== Schizosaccharomyces pombe lsb5 – Protein lsb5 [P87308] ==

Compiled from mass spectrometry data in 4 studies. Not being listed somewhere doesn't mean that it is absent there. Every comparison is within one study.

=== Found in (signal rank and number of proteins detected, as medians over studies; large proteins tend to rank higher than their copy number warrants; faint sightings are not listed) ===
* cultured cells	rank 970 of 2400 (3 studies, 830 to 1200)

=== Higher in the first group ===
* phosphate-free medium for 8 h vs before starvation, in Schizosaccharomyces pombe whole-cell lysates: 1.5x
* phosphate-free medium for 12 h vs before starvation, in Schizosaccharomyces pombe whole-cell lysates: 1.6x
* phosphate-free medium for 24 h vs before starvation, in Schizosaccharomyces pombe whole-cell lysates: 1.8x